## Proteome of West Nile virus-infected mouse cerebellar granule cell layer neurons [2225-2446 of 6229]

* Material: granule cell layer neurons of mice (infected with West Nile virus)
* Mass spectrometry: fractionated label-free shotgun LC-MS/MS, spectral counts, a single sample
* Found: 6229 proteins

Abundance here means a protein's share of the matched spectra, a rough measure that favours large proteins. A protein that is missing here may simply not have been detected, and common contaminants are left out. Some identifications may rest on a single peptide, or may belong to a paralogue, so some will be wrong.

{"rank": 2225, "gene_name": "Tm9sf3", "protein_name": "Transmembrane 9 superfamily member 3", "share (ppm)": 94}
{"rank": 2226, "gene_name": "Sh3pxd2b", "protein_name": "SH3 and PX domain-containing protein 2B", "share (ppm)": 94}
{"rank": 2227, "gene_name": "Fads2", "protein_name": "Acyl-CoA 6-desaturase", "share (ppm)": 94}
{"rank": 2228, "gene_name": "Qki", "protein_name": "KH domain-containing RNA-binding protein QKI", "share (ppm)": 94}
{"rank": 2229, "gene_name": "App", "protein_name": "Amyloid-beta precursor protein", "share (ppm)": 94}
{"rank": 2230, "gene_name": "Ndufa12", "protein_name": "NADH dehydrogenase [ubiquinone] 1 alpha subcomplex subunit 12", "share (ppm)": 94}
{"rank": 2231, "gene_name": "Adrm1", "protein_name": "Proteasomal ubiquitin receptor ADRM1", "share (ppm)": 94}
{"rank": 2232, "gene_name": "Brd2", "protein_name": "Bromodomain-containing protein 2", "share (ppm)": 94}
{"rank": 2233, "gene_name": "Clptm1", "protein_name": "Putative lipid scramblase CLPTM1", "share (ppm)": 94}
{"rank": 2234, "gene_name": "Nup50", "protein_name": "Nuclear pore complex protein Nup50", "share (ppm)": 94}
{"rank": 2235, "gene_name": "Dctn3", "protein_name": "Dynactin subunit 3", "share (ppm)": 94}
{"rank": 2236, "gene_name": "Ptprf", "protein_name": "Receptor-type tyrosine-protein phosphatase F", "share (ppm)": 94}
{"rank": 2237, "gene_name": "Vipas39", "protein_name": "Spermatogenesis-defective protein 39 homolog", "share (ppm)": 90}
{"rank": 2238, "gene_name": "Pten", "protein_name": "Phosphatidylinositol 3,4,5-trisphosphate 3-phosphatase and dual-specificity protein phosphatase PTEN", "share (ppm)": 90}
{"rank": 2239, "gene_name": "Eif2b5", "protein_name": "Translation initiation factor eIF2B subunit epsilon", "share (ppm)": 90}
{"rank": 2240, "gene_name": "Lin7c", "protein_name": "Protein lin-7 homolog C", "share (ppm)": 90}
{"rank": 2241, "gene_name": "Tdrd7", "protein_name": "Tudor domain-containing protein 7", "share (ppm)": 90}
{"rank": 2242, "gene_name": "Ubr3", "protein_name": "E3 ubiquitin-protein ligase UBR3", "share (ppm)": 90}
{"rank": 2243, "gene_name": "Cep170b", "protein_name": "Centrosomal protein of 170 kDa protein B", "share (ppm)": 90}
{"rank": 2244, "gene_name": "Kmt2b", "protein_name": "Histone-lysine N-methyltransferase 2B", "share (ppm)": 90}
{"rank": 2245, "gene_name": "Crip2", "protein_name": "Cysteine-rich protein 2", "share (ppm)": 90}
{"rank": 2246, "gene_name": "Magi1", "protein_name": "Membrane-associated guanylate kinase, WW and PDZ domain-containing protein 1", "share (ppm)": 90}
{"rank": 2247, "gene_name": "Tnpo2", "protein_name": "Transportin-2", "share (ppm)": 90}
{"rank": 2248, "gene_name": "Maz", "protein_name": "Myc-associated zinc finger protein", "share (ppm)": 90}
{"rank": 2249, "gene_name": "Fech", "protein_name": "Ferrochelatase, mitochondrial", "share (ppm)": 90}
{"rank": 2250, "gene_name": "Rpl32", "protein_name": "Large ribosomal subunit protein eL32", "share (ppm)": 90}
{"rank": 2251, "gene_name": "Exosc8", "protein_name": "Exosome complex component RRP43", "share (ppm)": 90}
{"rank": 2252, "gene_name": "Tsg101", "protein_name": "Tumor susceptibility gene 101 protein", "share (ppm)": 90}
{"rank": 2253, "gene_name": "Gmeb1", "protein_name": "Glucocorticoid modulatory element-binding protein 1", "share (ppm)": 90}
{"rank": 2254, "gene_name": "Pum2", "protein_name": "Pumilio homolog 2", "share (ppm)": 90}
{"rank": 2255, "gene_name": "Arfgap1", "protein_name": "ADP-ribosylation factor GTPase-activating protein 1", "share (ppm)": 90}
{"rank": 2256, "gene_name": "Zfp37", "protein_name": "Zinc finger protein 37", "share (ppm)": 90}
{"rank": 2257, "gene_name": "Akt3", "protein_name": "RAC-gamma serine/threonine-protein kinase", "share (ppm)": 90}
{"rank": 2258, "gene_name": "Cnot10", "protein_name": "CCR4-NOT transcription complex subunit 10", "share (ppm)": 90}
{"rank": 2259, "gene_name": "Mrps31", "protein_name": "Small ribosomal subunit protein mS31", "share (ppm)": 90}
{"rank": 2260, "gene_name": "Rfc4", "protein_name": "Replication factor C subunit 4", "share (ppm)": 90}
{"rank": 2261, "gene_name": "Dzip3", "protein_name": "E3 ubiquitin-protein ligase DZIP3", "share (ppm)": 90}
{"rank": 2262, "gene_name": "Usp34", "protein_name": "Ubiquitin carboxyl-terminal hydrolase 34", "share (ppm)": 90}
{"rank": 2263, "gene_name": "Ado", "protein_name": "2-aminoethanethiol dioxygenase", "share (ppm)": 90}
{"rank": 2264, "gene_name": "Sec13", "protein_name": "Protein SEC13 homolog", "share (ppm)": 90}
{"rank": 2265, "gene_name": "Ass1", "protein_name": "Argininosuccinate synthase", "share (ppm)": 90}
{"rank": 2266, "gene_name": "Vps28", "protein_name": "Vacuolar protein sorting-associated protein 28 homolog", "share (ppm)": 90}
{"rank": 2267, "gene_name": "Dnajc11", "protein_name": "DnaJ homolog subfamily C member 11", "share (ppm)": 90}
{"rank": 2268, "gene_name": "Uap1l1", "protein_name": "UDP-N-acetylhexosamine pyrophosphorylase-like protein 1", "share (ppm)": 90}
{"rank": 2269, "gene_name": "Micu1", "protein_name": "Calcium uptake protein 1, mitochondrial", "share (ppm)": 90}
{"rank": 2270, "gene_name": "Txndc9", "protein_name": "Thioredoxin domain-containing protein 9", "share (ppm)": 90}
{"rank": 2271, "gene_name": "Tut7", "protein_name": "Terminal uridylyltransferase 7", "share (ppm)": 90}
{"rank": 2272, "gene_name": "Spats2", "protein_name": "Spermatogenesis-associated serine-rich protein 2", "share (ppm)": 90}
{"rank": 2273, "gene_name": "Ist1", "protein_name": "IST1 homolog", "share (ppm)": 90}
{"rank": 2274, "gene_name": "Senp7", "protein_name": "Sentrin-specific protease 7", "share (ppm)": 90}
{"rank": 2275, "gene_name": "Lancl1", "protein_name": "Glutathione S-transferase LANCL1", "share (ppm)": 90}
{"rank": 2276, "gene_name": "Rpap3", "protein_name": "RNA polymerase II-associated protein 3", "share (ppm)": 90}
{"rank": 2277, "gene_name": "Pbx1/Pbx3", "protein_name": "Pre-B-cell leukemia transcription factor 1", "share (ppm)": 90}
{"rank": 2278, "gene_name": "Nmt2", "protein_name": "Glycylpeptide N-tetradecanoyltransferase 2", "share (ppm)": 90}
{"rank": 2279, "gene_name": "Ubxn1", "protein_name": "UBX domain-containing protein 1", "share (ppm)": 90}
{"rank": 2280, "gene_name": "Ranbp9", "protein_name": "Ran-binding protein 9", "share (ppm)": 90}
{"rank": 2281, "gene_name": "Micos13", "protein_name": "MICOS complex subunit MIC13", "share (ppm)": 90}
{"rank": 2282, "gene_name": "Naa50", "protein_name": "N-alpha-acetyltransferase 50", "share (ppm)": 90}
{"rank": 2283, "gene_name": "Mrpl12", "protein_name": "Large ribosomal subunit protein bL12m", "share (ppm)": 90}
{"rank": 2284, "gene_name": "Edc3", "protein_name": "Enhancer of mRNA-decapping protein 3", "share (ppm)": 90}
{"rank": 2285, "gene_name": "Gsto1", "protein_name": "Glutathione S-transferase omega-1", "share (ppm)": 90}
{"rank": 2286, "gene_name": "Mprip", "protein_name": "Myosin phosphatase Rho-interacting protein", "share (ppm)": 90}
{"rank": 2287, "gene_name": "Ppp1r14c", "protein_name": "Protein phosphatase 1 regulatory subunit 14C", "share (ppm)": 90}
{"rank": 2288, "gene_name": "Snrpg", "protein_name": "Small nuclear ribonucleoprotein G", "share (ppm)": 90}
{"rank": 2289, "gene_name": "Cog1", "protein_name": "Conserved oligomeric Golgi complex subunit 1", "share (ppm)": 90}
{"rank": 2290, "gene_name": "Rab4a", "protein_name": "Ras-related protein Rab-4A", "share (ppm)": 90}
{"rank": 2291, "gene_name": "Ppp6c", "protein_name": "Serine/threonine-protein phosphatase 6 catalytic subunit", "share (ppm)": 90}
{"rank": 2292, "gene_name": "Prkra", "protein_name": "Interferon-inducible double-stranded RNA-dependent protein kinase activator A", "share (ppm)": 90}
{"rank": 2293, "gene_name": "Tomm22", "protein_name": "Mitochondrial import receptor subunit TOM22 homolog", "share (ppm)": 90}
{"rank": 2294, "gene_name": "Ptpn1", "protein_name": "Tyrosine-protein phosphatase non-receptor type 1", "share (ppm)": 90}
{"rank": 2295, "gene_name": "Tfam", "protein_name": "Transcription factor A, mitochondrial", "share (ppm)": 90}
{"rank": 2296, "gene_name": "Ppwd1", "protein_name": "Peptidylprolyl isomerase domain and WD repeat-containing protein 1", "share (ppm)": 90}
{"rank": 2297, "gene_name": "Camk2a", "protein_name": "Calcium/calmodulin-dependent protein kinase type II subunit alpha", "share (ppm)": 90}
{"rank": 2298, "gene_name": "Nucks1", "protein_name": "Nuclear ubiquitous casein and cyclin-dependent kinase substrate 1", "share (ppm)": 90}
{"rank": 2299, "gene_name": "Stn1", "protein_name": "CST complex subunit STN1", "share (ppm)": 90}
{"rank": 2300, "gene_name": "Cyb5a", "protein_name": "Cytochrome b5", "share (ppm)": 90}
{"rank": 2301, "gene_name": "Kpna4/Kpna3", "protein_name": "Importin subunit alpha-3", "share (ppm)": 90}
{"rank": 2302, "gene_name": "Dnajc10", "protein_name": "DnaJ homolog subfamily C member 10", "share (ppm)": 90}
{"rank": 2303, "gene_name": "Bop1", "protein_name": "Ribosome biogenesis protein BOP1", "share (ppm)": 90}
{"rank": 2304, "gene_name": "Ppih", "protein_name": "Peptidyl-prolyl cis-trans isomerase H", "share (ppm)": 90}
{"rank": 2305, "gene_name": "Senp3", "protein_name": "Sentrin-specific protease 3", "share (ppm)": 90}
{"rank": 2306, "gene_name": "Map7d1", "protein_name": "MAP7 domain-containing protein 1", "share (ppm)": 90}
{"rank": 2307, "gene_name": "Nif3l1", "protein_name": "NIF3-like protein 1", "share (ppm)": 90}
{"rank": 2308, "gene_name": "Gatd1", "protein_name": "Glutamine amidotransferase-like class 1 domain-containing protein 1", "share (ppm)": 90}
{"rank": 2309, "gene_name": "Lrba", "protein_name": "Lipopolysaccharide-responsive and beige-like anchor protein", "share (ppm)": 90}
{"rank": 2310, "gene_name": "Pde4d", "protein_name": "3',5'-cyclic-AMP phosphodiesterase 4D", "share (ppm)": 90}
{"rank": 2311, "gene_name": "Crtc1", "protein_name": "CREB-regulated transcription coactivator 1", "share (ppm)": 90}
{"rank": 2312, "gene_name": "Arfgap2", "protein_name": "ADP-ribosylation factor GTPase-activating protein 2", "share (ppm)": 86}
{"rank": 2313, "gene_name": "Mad1l1", "protein_name": "Mitotic spindle assembly checkpoint protein MAD1", "share (ppm)": 86}
{"rank": 2314, "gene_name": "Twf2", "protein_name": "Twinfilin-2", "share (ppm)": 86}
{"rank": 2315, "gene_name": "Fgd4", "protein_name": "FYVE, RhoGEF and PH domain-containing protein 4", "share (ppm)": 86}
{"rank": 2316, "gene_name": "Naga", "protein_name": "Alpha-N-acetylgalactosaminidase", "share (ppm)": 86}
{"rank": 2317, "gene_name": "Galnt2", "protein_name": "Polypeptide N-acetylgalactosaminyltransferase 2", "share (ppm)": 86}
{"rank": 2318, "gene_name": "Selenof", "protein_name": "Selenoprotein F", "share (ppm)": 86}
{"rank": 2319, "gene_name": "Rab8a", "protein_name": "Ras-related protein Rab-8A", "share (ppm)": 86}
{"rank": 2320, "gene_name": "Ncbp2", "protein_name": "Nuclear cap-binding protein subunit 2", "share (ppm)": 86}
{"rank": 2321, "gene_name": "Yes1", "protein_name": "Tyrosine-protein kinase Yes", "share (ppm)": 86}
{"rank": 2322, "gene_name": "Ankrd28", "protein_name": "Serine/threonine-protein phosphatase 6 regulatory ankyrin repeat subunit A", "share (ppm)": 86}
{"rank": 2323, "gene_name": "Ctps2", "protein_name": "CTP synthase 2", "share (ppm)": 86}
{"rank": 2324, "gene_name": "Ptpn2", "protein_name": "Tyrosine-protein phosphatase non-receptor type 2", "share (ppm)": 86}
{"rank": 2325, "gene_name": "Maged1", "protein_name": "Melanoma-associated antigen D1", "share (ppm)": 86}
{"rank": 2326, "gene_name": "Ythdc2", "protein_name": "3'-5' RNA helicase YTHDC2", "share (ppm)": 86}
{"rank": 2327, "gene_name": "Ppp6r1", "protein_name": "Serine/threonine-protein phosphatase 6 regulatory subunit 1", "share (ppm)": 86}
{"rank": 2328, "gene_name": "Pycr2", "protein_name": "Pyrroline-5-carboxylate reductase 2", "share (ppm)": 86}
{"rank": 2329, "gene_name": "Ndufs5", "protein_name": "NADH dehydrogenase [ubiquinone] iron-sulfur protein 5", "share (ppm)": 86}
{"rank": 2330, "gene_name": "Bcat1", "protein_name": "Branched-chain-amino-acid aminotransferase, cytosolic", "share (ppm)": 86}
{"rank": 2331, "gene_name": "Tdg", "protein_name": "G/T mismatch-specific thymine DNA glycosylase", "share (ppm)": 86}
{"rank": 2332, "gene_name": "Il16", "protein_name": "Pro-interleukin-16", "share (ppm)": 86}
{"rank": 2333, "gene_name": "Ripor1", "protein_name": "Rho family-interacting cell polarization regulator 1", "share (ppm)": 86}
{"rank": 2334, "gene_name": "Chid1", "protein_name": "Chitinase domain-containing protein 1", "share (ppm)": 86}
{"rank": 2335, "gene_name": "Ndufs4", "protein_name": "NADH dehydrogenase [ubiquinone] iron-sulfur protein 4, mitochondrial", "share (ppm)": 86}
{"rank": 2336, "gene_name": "Tab1", "protein_name": "TGF-beta-activated kinase 1 and MAP3K7-binding protein 1", "share (ppm)": 86}
{"rank": 2337, "gene_name": "Wdr13", "protein_name": "WD repeat-containing protein 13", "share (ppm)": 86}
{"rank": 2338, "gene_name": "Nup188", "protein_name": "Nucleoporin NUP188", "share (ppm)": 86}
{"rank": 2339, "gene_name": "Snx15", "protein_name": "Sorting nexin-15", "share (ppm)": 86}
{"rank": 2340, "gene_name": "Arf6", "protein_name": "ADP-ribosylation factor 6", "share (ppm)": 86}
{"rank": 2341, "gene_name": "Lig1", "protein_name": "DNA ligase 1", "share (ppm)": 86}
{"rank": 2342, "gene_name": "Rb1cc1", "protein_name": "RB1-inducible coiled-coil protein 1", "share (ppm)": 86}
{"rank": 2343, "gene_name": "Fdxr", "protein_name": "NADPH:adrenodoxin oxidoreductase, mitochondrial", "share (ppm)": 86}
{"rank": 2344, "gene_name": "Snx5", "protein_name": "Sorting nexin-5", "share (ppm)": 86}
{"rank": 2345, "gene_name": "Polb", "protein_name": "DNA polymerase beta", "share (ppm)": 86}
{"rank": 2346, "gene_name": "Ndufb7", "protein_name": "NADH dehydrogenase [ubiquinone] 1 beta subcomplex subunit 7", "share (ppm)": 86}
{"rank": 2347, "gene_name": "Smc5", "protein_name": "Structural maintenance of chromosomes protein 5", "share (ppm)": 86}
{"rank": 2348, "gene_name": "Cops7b", "protein_name": "COP9 signalosome complex subunit 7b", "share (ppm)": 86}
{"rank": 2349, "gene_name": "Trmt1l", "protein_name": "tRNA (guanine(27)-N(2))-dimethyltransferase", "share (ppm)": 86}
{"rank": 2350, "gene_name": "Ube2k", "protein_name": "Ubiquitin-conjugating enzyme E2 K", "share (ppm)": 86}
{"rank": 2351, "gene_name": "Stx6", "protein_name": "Syntaxin-6", "share (ppm)": 86}
{"rank": 2352, "gene_name": "Fnbp1", "protein_name": "Formin-binding protein 1", "share (ppm)": 86}
{"rank": 2353, "gene_name": "Fis1", "protein_name": "Mitochondrial fission 1 protein", "share (ppm)": 86}
{"rank": 2354, "gene_name": "Adk", "protein_name": "Adenosine kinase", "share (ppm)": 86}
{"rank": 2355, "gene_name": "Nipsnap2", "protein_name": "Protein NipSnap homolog 2", "share (ppm)": 86}
{"rank": 2356, "gene_name": "Avl9", "protein_name": "Late secretory pathway protein AVL9 homolog", "share (ppm)": 86}
{"rank": 2357, "gene_name": "Aip", "protein_name": "AH receptor-interacting protein", "share (ppm)": 86}
{"rank": 2358, "gene_name": "Dynlrb1", "protein_name": "Dynein light chain roadblock-type 1", "share (ppm)": 86}
{"rank": 2359, "gene_name": "Cc2d1a", "protein_name": "Coiled-coil and C2 domain-containing protein 1A", "share (ppm)": 86}
{"rank": 2360, "gene_name": "Lamtor1", "protein_name": "Ragulator complex protein LAMTOR1", "share (ppm)": 86}
{"rank": 2361, "gene_name": "Eif2b2", "protein_name": "Translation initiation factor eIF2B subunit beta", "share (ppm)": 86}
{"rank": 2362, "gene_name": "Ndufa6", "protein_name": "NADH dehydrogenase [ubiquinone] 1 alpha subcomplex subunit 6", "share (ppm)": 86}
{"rank": 2363, "gene_name": "Gtf2b", "protein_name": "Transcription initiation factor IIB", "share (ppm)": 86}
{"rank": 2364, "gene_name": "Sgip1", "protein_name": "SH3-containing GRB2-like protein 3-interacting protein 1", "share (ppm)": 86}
{"rank": 2365, "gene_name": "Rabgef1", "protein_name": "Rab5 GDP/GTP exchange factor", "share (ppm)": 86}
{"rank": 2366, "gene_name": "Hat1", "protein_name": "Histone acetyltransferase type B catalytic subunit", "share (ppm)": 86}
{"rank": 2367, "gene_name": "Ppt1", "protein_name": "Palmitoyl-protein thioesterase 1", "share (ppm)": 86}
{"rank": 2368, "gene_name": "Shoc2", "protein_name": "Leucine-rich repeat protein SHOC-2", "share (ppm)": 86}
{"rank": 2369, "gene_name": "Nras", "protein_name": "GTPase NRas", "share (ppm)": 86}
{"rank": 2370, "gene_name": "Ythdf1/Ythdf3", "protein_name": "YTH domain-containing family protein 1", "share (ppm)": 86}
{"rank": 2371, "gene_name": "Blvra", "protein_name": "Biliverdin reductase A", "share (ppm)": 86}
{"rank": 2372, "gene_name": "Chordc1", "protein_name": "Cysteine and histidine-rich domain-containing protein 1", "share (ppm)": 86}
{"rank": 2373, "gene_name": "Znf281", "protein_name": "Zinc finger protein 281", "share (ppm)": 82}
{"rank": 2374, "gene_name": "Zyx", "protein_name": "Zyxin", "share (ppm)": 82}
{"rank": 2375, "gene_name": "Sestd1", "protein_name": "SEC14 domain and spectrin repeat-containing protein 1", "share (ppm)": 82}
{"rank": 2376, "gene_name": "Ptpra", "protein_name": "Receptor-type tyrosine-protein phosphatase alpha", "share (ppm)": 82}
{"rank": 2377, "gene_name": "Galk1", "protein_name": "Galactokinase", "share (ppm)": 82}
{"rank": 2378, "gene_name": "Ap3b1", "protein_name": "AP-3 complex subunit beta-1", "share (ppm)": 82}
{"rank": 2379, "gene_name": "Q91V76", "protein_name": "Ester hydrolase C11orf54 homolog", "share (ppm)": 82}
{"rank": 2380, "gene_name": "Mrpl1", "protein_name": "Large ribosomal subunit protein uL1m", "share (ppm)": 82}
{"rank": 2381, "gene_name": "Mrps23", "protein_name": "Small ribosomal subunit protein mS23", "share (ppm)": 82}
{"rank": 2382, "gene_name": "Rbfox2", "protein_name": "RNA binding protein fox-1 homolog 2", "share (ppm)": 82}
{"rank": 2383, "gene_name": "Ergic1", "protein_name": "Endoplasmic reticulum-Golgi intermediate compartment protein 1", "share (ppm)": 82}
{"rank": 2384, "gene_name": "Asah1", "protein_name": "Acid ceramidase", "share (ppm)": 82}
{"rank": 2385, "gene_name": "Mpp1", "protein_name": "55 kDa erythrocyte membrane protein", "share (ppm)": 82}
{"rank": 2386, "gene_name": "Stx8", "protein_name": "Syntaxin-8", "share (ppm)": 82}
{"rank": 2387, "gene_name": "Homer1", "protein_name": "Homer protein homolog 1", "share (ppm)": 82}
{"rank": 2388, "gene_name": "Tecpr1", "protein_name": "Tectonin beta-propeller repeat-containing protein 1", "share (ppm)": 82}
{"rank": 2389, "gene_name": "Numbl/Numb", "protein_name": "Numb-like protein", "share (ppm)": 82}
{"rank": 2390, "gene_name": "Ufd1", "protein_name": "Ubiquitin recognition factor in ER-associated degradation protein 1", "share (ppm)": 82}
{"rank": 2391, "gene_name": "Nufip2", "protein_name": "FMR1-interacting protein NUFIP2", "share (ppm)": 82}
{"rank": 2392, "gene_name": "Ppp1r18", "protein_name": "Phostensin", "share (ppm)": 82}
{"rank": 2393, "gene_name": "Pak1ip1", "protein_name": "p21-activated protein kinase-interacting protein 1", "share (ppm)": 82}
{"rank": 2394, "gene_name": "Stam2", "protein_name": "Signal transducing adapter molecule 2", "share (ppm)": 82}
{"rank": 2395, "gene_name": "Cnksr2", "protein_name": "Connector enhancer of kinase suppressor of ras 2", "share (ppm)": 82}
{"rank": 2396, "gene_name": "Plxna4", "protein_name": "Plexin-A4", "share (ppm)": 82}
{"rank": 2397, "gene_name": "Smarcad1", "protein_name": "SWI/SNF-related matrix-associated actin-dependent regulator of chromatin subfamily A containing DEAD/H box 1", "share (ppm)": 82}
{"rank": 2398, "gene_name": "Brd9", "protein_name": "Bromodomain-containing protein 9", "share (ppm)": 82}
{"rank": 2399, "gene_name": "Sars2", "protein_name": "Serine--tRNA ligase, mitochondrial", "share (ppm)": 82}
{"rank": 2400, "gene_name": "Pfdn1", "protein_name": "Prefoldin subunit 1", "share (ppm)": 82}
{"rank": 2401, "gene_name": "Pnpt1", "protein_name": "Polyribonucleotide nucleotidyltransferase 1, mitochondrial", "share (ppm)": 82}
{"rank": 2402, "gene_name": "Spag7", "protein_name": "Sperm-associated antigen 7", "share (ppm)": 82}
{"rank": 2403, "gene_name": "Hint2", "protein_name": "Adenosine 5'-monophosphoramidase HINT2", "share (ppm)": 82}
{"rank": 2404, "gene_name": "Abca3", "protein_name": "Phospholipid-transporting ATPase ABCA3", "share (ppm)": 82}
{"rank": 2405, "gene_name": "Arih1", "protein_name": "E3 ubiquitin-protein ligase ARIH1", "share (ppm)": 82}
{"rank": 2406, "gene_name": "Bacc1", "protein_name": "BPTF-associated chromatin complex component 1", "share (ppm)": 82}
{"rank": 2407, "gene_name": "Cops7a", "protein_name": "COP9 signalosome complex subunit 7a", "share (ppm)": 82}
{"rank": 2408, "gene_name": "Cwf19l1", "protein_name": "CWF19-like protein 1", "share (ppm)": 82}
{"rank": 2409, "gene_name": "Nelfb", "protein_name": "Negative elongation factor B", "share (ppm)": 82}
{"rank": 2410, "gene_name": "Serpinb6", "protein_name": "Serpin B6", "share (ppm)": 82}
{"rank": 2411, "gene_name": "Ethe1", "protein_name": "Persulfide dioxygenase ETHE1, mitochondrial", "share (ppm)": 82}
{"rank": 2412, "gene_name": "Nudt2", "protein_name": "Bis(5'-nucleosyl)-tetraphosphatase [asymmetrical]", "share (ppm)": 82}
{"rank": 2413, "gene_name": "Pdcd5", "protein_name": "Programmed cell death protein 5", "share (ppm)": 82}
{"rank": 2414, "gene_name": "Armc1", "protein_name": "Armadillo repeat-containing protein 1", "share (ppm)": 82}
{"rank": 2415, "gene_name": "Brsk1", "protein_name": "Serine/threonine-protein kinase BRSK1", "share (ppm)": 82}
{"rank": 2416, "gene_name": "Znf22", "protein_name": "Zinc finger protein 22", "share (ppm)": 82}
{"rank": 2417, "gene_name": "Dgke", "protein_name": "Diacylglycerol kinase epsilon", "share (ppm)": 82}
{"rank": 2418, "gene_name": "Sdf4", "protein_name": "45 kDa calcium-binding protein", "share (ppm)": 82}
{"rank": 2419, "gene_name": "Kifap3", "protein_name": "Kinesin-associated protein 3", "share (ppm)": 82}
{"rank": 2420, "gene_name": "Lnpk", "protein_name": "Endoplasmic reticulum junction formation protein lunapark", "share (ppm)": 82}
{"rank": 2421, "gene_name": "Rpl35a", "protein_name": "Large ribosomal subunit protein eL33", "share (ppm)": 82}
{"rank": 2422, "gene_name": "Herc2", "protein_name": "E3 ubiquitin-protein ligase HERC2", "share (ppm)": 82}
{"rank": 2423, "gene_name": "Ubl7", "protein_name": "Ubiquitin-like protein 7", "share (ppm)": 82}
{"rank": 2424, "gene_name": "Tnrc6b", "protein_name": "Trinucleotide repeat-containing gene 6B protein", "share (ppm)": 82}
{"rank": 2425, "gene_name": "Trappc9", "protein_name": "Trafficking protein particle complex subunit 9", "share (ppm)": 82}
{"rank": 2426, "gene_name": "Nup62", "protein_name": "Nuclear pore glycoprotein p62", "share (ppm)": 82}
{"rank": 2427, "gene_name": "Kdm2a", "protein_name": "Lysine-specific demethylase 2A", "share (ppm)": 82}
{"rank": 2428, "gene_name": "Lin7a", "protein_name": "Protein lin-7 homolog A", "share (ppm)": 82}
{"rank": 2429, "gene_name": "Mios", "protein_name": "GATOR2 complex protein MIOS", "share (ppm)": 82}
{"rank": 2430, "gene_name": "Zmiz1", "protein_name": "Zinc finger MIZ domain-containing protein 1", "share (ppm)": 82}
{"rank": 2431, "gene_name": "Ranbp6", "protein_name": "Ran-binding protein 6", "share (ppm)": 82}
{"rank": 2432, "gene_name": "Rnf2", "protein_name": "E3 ubiquitin-protein ligase RING2", "share (ppm)": 82}
{"rank": 2433, "gene_name": "Nt5c2", "protein_name": "Cytosolic purine 5'-nucleotidase", "share (ppm)": 82}
{"rank": 2434, "gene_name": "Gpx1", "protein_name": "Glutathione peroxidase 1", "share (ppm)": 82}
{"rank": 2435, "gene_name": "Thoc5", "protein_name": "THO complex subunit 5 homolog", "share (ppm)": 82}
{"rank": 2436, "gene_name": "Wdr12", "protein_name": "Ribosome biogenesis protein WDR12", "share (ppm)": 82}
{"rank": 2437, "gene_name": "Glce", "protein_name": "D-glucuronyl C5-epimerase", "share (ppm)": 82}
{"rank": 2438, "gene_name": "Trim24", "protein_name": "Transcription intermediary factor 1-alpha", "share (ppm)": 82}
{"rank": 2439, "gene_name": "Anapc2", "protein_name": "Anaphase-promoting complex subunit 2", "share (ppm)": 82}
{"rank": 2440, "gene_name": "Ubxn6", "protein_name": "UBX domain-containing protein 6", "share (ppm)": 82}
{"rank": 2441, "gene_name": "Atox1", "protein_name": "Copper transport protein ATOX1", "share (ppm)": 82}
{"rank": 2442, "gene_name": "Lamc1", "protein_name": "Laminin subunit gamma-1", "share (ppm)": 82}
{"rank": 2443, "gene_name": "Mcmbp", "protein_name": "Mini-chromosome maintenance complex-binding protein", "share (ppm)": 82}
{"rank": 2444, "gene_name": "Dcaf7", "protein_name": "DDB1- and CUL4-associated factor 7", "share (ppm)": 82}
{"rank": 2445, "gene_name": "Akr1e2", "protein_name": "1,5-anhydro-D-fructose reductase", "share (ppm)": 82}
{"rank": 2446, "gene_name": "Enoph1", "protein_name": "Enolase-phosphatase E1", "share (ppm)": 82}